AHSG – Alpha-2-HS-glycoprotein in Homo sapiens [P02765] (entries 1 to 174 of 348)

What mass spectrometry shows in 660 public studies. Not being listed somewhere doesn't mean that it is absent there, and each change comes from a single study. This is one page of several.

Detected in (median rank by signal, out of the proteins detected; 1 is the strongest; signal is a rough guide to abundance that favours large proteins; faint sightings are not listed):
- dentin | no. 3 of 120 (1 study)
- amniotic fluid | no. 18 of 1700 (2 studies, 13 to 22)
- surgical drain fluid | no. 24 of 1700 (1 study)
- tooth dentine | no. 7 of 120 (1 study)
- aortic valve | no. 40 of 3800 (1 study)
- IVF culture medium | no. 7 of 88 (1 study)
- synovial fluid | no. 16 of 310 (3 studies, 16 to 57)
- bronchoalveolar lavage fluid | no. 43 of 1800 (5 studies, 31 to 190)
- follicular fluid | no. 25 of 590 (2 studies, 18 to 32)
- aqueous humor | no. 29 of 700 (7 studies, 13 to 36)
- sonicate fluid | no. 55 of 1900 (2 studies, 28 to 82)
- vitreous humor | no. 32 of 600 (4 studies, 22 to 53)
- frontal lobe | no. 71 of 3000 (1 study)
- drain fluid | no. 51 of 1500 (1 study)
- vertebral bone | no. 26 of 360 (1 study)
- platelet-rich fibrin | no. 19 of 180 (1 study)
- mural thrombus | no. 61 of 1700 (1 study)
- cerebrospinal fluid | no. 39 of 680 (34 studies, middle half 28 to 53)
- blood | no. 46 of 950 (3 studies, 40 to 970)
- urine | no. 40 of 670 (17 studies, middle half 30 to 52)
- intestine | no. 72 of 2200 (1 study)
- skull | no. 100 of 4200 (2 studies, 72 to 130)
- synovial membrane | no. 130 of 7000 (1 study)
- blood serum | no. 28 of 310 (37 studies, middle half 24 to 34)
- blood plasma | no. 28 of 310 (82 studies, middle half 23 to 44)
- dental pulp | no. 50 of 870 (1 study)
- gingival crevicular fluid | no. 51 of 880 (1 study)
- skull bone marrow | no. 120 of 4300 (1 study)
- urinary bladder | no. 130 of 4600 (1 study)
- gingival crevicular fluid (Homo sapiens with microbial community) | no. 94 of 2500 (1 study)
- bronchoalveolar lavage fluid (Homo sapiens with Severe acute respiratory syndrome coronavirus 2) | no. 56 of 720 (1 study)
- nasal secretions | no. 79 of 1400 (1 study)
- jaw bone | no. 29 of 190 (1 study)
- metastatic pancreatic ductal adenocarcinoma tumor | no. 190 of 7000 (1 study)
- paraganglioma | no. 130 of 3500 (1 study)
- cord blood plasma | no. 28 of 150 (1 study)
- blood plasma (Homo sapiens with Severe acute respiratory syndrome coronavirus 2) | no. 41 of 290 (1 study)
- carotid artery | no. 86 of 1300 (2 studies, 40 to 130)
- seminal vesicle | no. 100 of 1800 (1 study)
- wound fluid | no. 67 of 750 (1 study)
- articular cartilage | no. 150 of 3800 (2 studies, 98 to 200)
- tear fluid and conjunctival cells | no. 85 of 1100 (1 study)
- uterine fluid | no. 130 of 2400 (1 study)
- lymph node | no. 120 of 2000 (1 study)
- lymph node perfusate | no. 110 of 1500 (1 study)
- visceral adipose tissue | no. 140 of 2300 (3 studies, 63 to 230)
- dermal interstitial fluid | no. 110 of 1300 (1 study)
- bile | no. 130 of 2000 (2 studies, 130 to 140)
- breast | no. 150 of 2600 (5 studies, 83 to 330)
- tear fluid | no. 140 of 2100 (8 studies, middle half 98 to 150)
- dermis | no. 160 of 2300 (3 studies, 100 to 920)
- skin | no. 160 of 2400 (14 studies, middle half 130 to 530)
- cerebrospinal fluid (Homo sapiens with Streptococcus pneumoniae) | no. 43 of 160 (1 study)
- left atrium | no. 250 of 5300 (1 study)
- subcutaneous adipose tissue | no. 190 of 3100 (4 studies, 100 to 290)
- seroma fluid | no. 51 of 210 (1 study)
- breast milk | no. 81 of 460 (1 study)
- anus | no. 190 of 2600 (1 study)
- peripheral nerve | no. 84 of 450 (1 study)
- femoral artery | no. 240 of 3600 (1 study)
- kidney stone | no. 81 of 400 (1 study)
- tumor interstitial fluid | no. 150 of 1400 (2 studies, 140 to 170)
- colon submucosa/wall | no. 230 of 3000 (1 study)
- mammary gland | no. 130 of 950 (1 study)
- jejunum | no. 54 of 160 (1 study)
- exhaled breath condensate | no. 70 of 270 (1 study)
- vestibular schwannoma | no. 100 of 530 (1 study)
- placenta | no. 200 of 2000 (2 studies)
- muscle-tendon tissue | no. 250 of 3000 (1 study)
- right atrium | no. 340 of 5200 (2 studies, 280 to 400)
- pancreatic tumor stroma | no. 230 of 1900 (1 study)
- pelvis | no. 380 of 5400 (1 study)
- appendix | no. 240 of 2000 (1 study)
- abdominal aorta | no. 130 of 600 (1 study)
- head and neck squamous cell carcinoma tumor | no. 510 of 9200 (1 study)
- prostate | no. 270 of 2500 (4 studies, 250 to 1400)
- pancreatic tumor | no. 380 of 5100 (4 studies, 88 to 750)
- ovarian tumor | no. 460 of 7300 (3 studies, 240 to 1100)
- lung | no. 320 of 3200 (10 studies, middle half 200 to 980)
- exhaled breath condensate (Homo sapiens with Mycobacterium tuberculosis) | no. 87 of 240 (1 study)
- olfactory mucosa | no. 330 of 3300 (1 study)
- carotid atherosclerotic plaque | no. 320 of 3000 (2 studies, 7 to 630)
- coronary artery | no. 170 of 880 (1 study)
- placental villi | no. 340 of 3200 (1 study)
- thyroid | no. 260 of 1900 (3 studies, 230 to 1200)
- left ventricle | no. 430 of 5000 (5 studies, 330 to 1200)
- sural nerve | no. 180 of 920 (1 study)
- vertebra | no. 460 of 5700 (1 study)
- infrarenal aorta | no. 300 of 2300 (1 study)
- colon mucosa | no. 390 of 3700 (4 studies, 220 to 600)
- pancreatic neuroendocrine neoplasm | no. 540 of 7000 (1 study)
- mitral valve | no. 350 of 3000 (1 study)
- saliva (microbial community with Homo sapiens) | no. 230 of 1100 (1 study)
- ovarian carcinoma | no. 470 of 4400 (1 study)
- melanoma tumor | no. 370 of 2700 (1 study)
- adrenal medulla | no. 350 of 2400 (1 study)
- saliva | no. 200 of 750 (12 studies, middle half 180 to 240)
- liver metastasis | no. 610 of 7000 (1 study)
- right atrial appendage | no. 460 of 3900 (1 study)
- trigeminal ganglion | no. 370 of 2300 (1 study)
- anterior lens capsule | no. 580 of 5500 (1 study)
- placental villi (Homo sapiens with Zika virus) | no. 450 of 3200 (1 study)
- lung tumor | no. 590 of 5700 (4 studies, 510 to 1000)
- glomeruli | no. 490 of 3800 (2 studies, 440 to 540)
- chorionic villus | no. 210 of 680 (1 study)
- colon | no. 480 of 3500 (10 studies, middle half 290 to 1200)
- thyroid gland | no. 530 of 4100 (2 studies, 480 to 570)
- skeletal muscle interstitial fluid | no. 160 of 380 (1 study)
- hepatocyte spheroids | no. 480 of 3200 (3 studies, 300 to 1500)
- thoracic aorta | no. 700 of 6800 (1 study)
- semen | no. 230 of 720 (1 study)
- interventricular septum | no. 640 of 5400 (1 study)
- pancreatic stroma | no. 390 of 2000 (1 study)
- dorsal subventricular zone | no. 240 of 770 (1 study)
- amnion | no. 400 of 2100 (1 study)
- right ventricle myocardium | no. 460 of 2600 (1 study)
- lymph | no. 140 of 250 (1 study)
- cerebral thrombus | no. 210 of 530 (1 study)
- left ventricle myocardium | no. 480 of 2700 (3 studies, 390 to 1100)
- kidney tubulointerstitium | no. 780 of 6800 (1 study)
- ileum | no. 560 of 3500 (1 study)
- glioblastoma | no. 460 of 2300 (3 studies, 210 to 960)
- skeletal muscle fibers | no. 470 of 2400 (5 studies, 200 to 800)
- gingiva | no. 380 of 1400 (1 study)
- naive T cells | no. 750 of 5400 (1 study)
- outer annulus fibrosus | no. 400 of 1500 (1 study)
- tonsil | no. 620 of 3600 (2 studies, 160 to 1100)
- peritoneum | no. 190 of 320 (1 study)
- soleus muscle | no. 720 of 4700 (2 studies, 420 to 1000)
- type 2 skeletal muscle fibers | no. 470 of 1900 (1 study)
- left atrial appendage | no. 500 of 2200 (1 study)
- sputum | no. 340 of 960 (5 studies, 80 to 940)
- chorionic villi | no. 370 of 1100 (2 studies, 160 to 590)
- medulloblastoma | no. 990 of 7700 (2 studies, 610 to 1400)
- nasal mucosa | no. 560 of 2400 (2 studies, 170 to 940)
- type 1 skeletal muscle fibers | no. 510 of 1900 (1 study)
- colorectal tumor | no. 760 of 4000 (5 studies, 300 to 1600)
- red blood cells | no. 260 of 490 (3 studies, 67 to 300)
- cerebellar cortex | no. 340 of 790 (1 study)
- infected red blood cells (Plasmodium falciparum with Homo sapiens) | no. 530 of 1900 (1 study)
- gastric tumor stroma | no. 490 of 1500 (1 study)
- pleura | no. 940 of 5500 (1 study)
- adrenal gland | no. 1000 of 6300 (3 studies, 750 to 3400)
- spinal cord | no. 370 of 820 (1 study)
- tumor | no. 1000 of 6200 (1 study)
- melanoma | no. 1000 of 6100 (2 studies, 720 to 1300)
- myocardium | no. 710 of 2800 (1 study)
- skeletal muscle | no. 640 of 2200 (15 studies, middle half 510 to 980)
- decidua | no. 600 of 1900 (1 study)
- meninges | no. 720 of 2800 (2 studies, 390 to 1100)
- cerebellar white matter | no. 420 of 890 (1 study)
- cervix | no. 310 of 460 (1 study)
- pancreatic tumor epithelium | no. 820 of 3200 (1 study)
- pelvis bone marrow | no. 1100 of 5500 (1 study)
- intervertebral disc | no. 550 of 1400 (1 study)
- liver | no. 1000 of 4700 (19 studies, middle half 920 to 1800)
- upper respiratory tract swabs (Homo sapiens with Severe acute respiratory syndrome coronavirus 2) | no. 530 of 1200 (1 study)
- medulloblastoma tumor | no. 1400 of 8300 (1 study)
- mobilized peripheral blood CD34+ cells | no. 1400 of 8300 (1 study)
- leukocytes | no. 470 of 880 (1 study)
- thrombus | no. 670 of 1800 (2 studies, 460 to 880)
- fibroblastic foci | no. 850 of 2700 (1 study)
- bone marrow plasma cells | no. 870 of 2800 (1 study)
- white matter | no. 990 of 3600 (1 study)
- retina | no. 1100 of 4100 (2 studies, 560 to 1600)
- lateral ganglionic eminence | no. 470 of 770 (1 study)
- subplate | no. 480 of 830 (1 study)
- seminal plasma | no. 480 of 780 (1 study)
- inner annulus fibrosus | no. 550 of 970 (1 study)
- breast tumor | no. 1000 of 3200 (9 studies, middle half 540 to 1600)
- blood neutrophils | no. 980 of 3000 (4 studies, 110 to 2500)
- medial ganglionic eminence | no. 500 of 760 (1 study)
- kidney | no. 990 of 3000 (9 studies, middle half 370 to 1600)
- vertebra bone marrow | no. 1400 of 5400 (1 study)